**RPL34A, Large ribosomal subunit protein eL34z in Arabidopsis thaliana**

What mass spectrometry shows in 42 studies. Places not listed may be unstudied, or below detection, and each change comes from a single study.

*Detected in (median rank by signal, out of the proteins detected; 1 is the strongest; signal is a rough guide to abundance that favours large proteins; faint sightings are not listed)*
- shoot — rank 260 of 5200 (4 studies, 170 to 490)
- root — rank 310 of 5700 (6 studies, 37 to 1700)
- mature pollen — rank 260 of 3700 (1 study)
- rosette — rank 260 of 3100 (4 studies, 99 to 610)
- cultured cells — rank 360 of 4700 (2 studies, 300 to 420)
- seedling — rank 420 of 4100 (12 studies, middle half 320 to 1500)
- seedling (Arabidopsis thaliana with Actinacidiphila bryophytorum) — rank 360 of 2400 (1 study)
- whole plant — rank 590 of 4800 (4 studies, 260 to 1700)
- seedling (Arabidopsis thaliana with Actinacidiphila cocklensis) — rank 420 of 2400 (1 study)
- embryo — rank 380 of 1900 (1 study)
- leaf — rank 640 of 3500 (4 studies, 350 to 1200)
- seed — rank 1500 of 7800 (1 study)
- cell suspension culture — rank 1500 of 4800 (1 study)
- leaf epidermis (Arabidopsis thaliana with Fusarium graminearum) — rank 2100 of 3600 (1 study)
- leaf epidermis — rank 2500 of 3700 (1 study)

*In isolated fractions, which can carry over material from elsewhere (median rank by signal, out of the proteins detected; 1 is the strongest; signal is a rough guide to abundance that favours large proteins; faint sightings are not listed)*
- inflorescence, nuclei-enriched extract — rank 630 of 3200 (1 study)

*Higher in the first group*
- leaves of hydroponically grown Arabidopsis thaliana plants carrying dexamethasone-inducible Agrobacterium ipt (DEX:IPT) | cold (5 °C, 7 days) in the dark vs 20 °C at standard light, both with dexamethasone | 4-fold
- Arabidopsis thaliana Col-0 plants | carbon starvation vs control with carbon | 1.6-fold (n=4)
- Arabidopsis thaliana plants | carbon starvation vs control with carbon, in atg7 knockout | 2.3-fold (n=4)

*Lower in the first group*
- 3-day-old Arabidopsis thaliana seedlings | bpg2 mutant with heterozygous uS10c deletion vs wild type | 1.6-fold (n=3)
- seedlings of Arabidopsis thaliana Col-0 | 150 mM NaCl for 2 days vs untreated, in Col-0 | 2.9-fold (n=3)
- Arabidopsis thaliana plants | nitrogen starvation vs control with nitrogen, in atg7 knockout | 1.7-fold (n=4)

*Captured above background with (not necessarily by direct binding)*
- anti-GFP pull-downs from nuclear extracts of induced inflorescences of Arabidopsis thaliana pSPL:SPL-GFP pAP1:AP1-GR ap1 cal plants at 9 days after induction vs nuclear extracts of induced inflorescences of Arabidopsis thaliana pSPL:SPL-GFP pAP1:AP1-GR ap1 cal plants at 9 days after induction | SPL-GFP anti-GFP pull-down vs input | 4.3-fold (n=4)
- oligo(dT) RNA interactome capture pull-downs from leaves of mature Arabidopsis thaliana Col-0 plants | UV crosslinked vs non-crosslinked oligo(dT) capture | 10-fold (n=4)
- immunoprecipitates from mitochondria-enriched fractions of Arabidopsis thaliana seedlings | RPL18 pull-down vs Col-0 control | quantified only in RPL18 IP (n=2)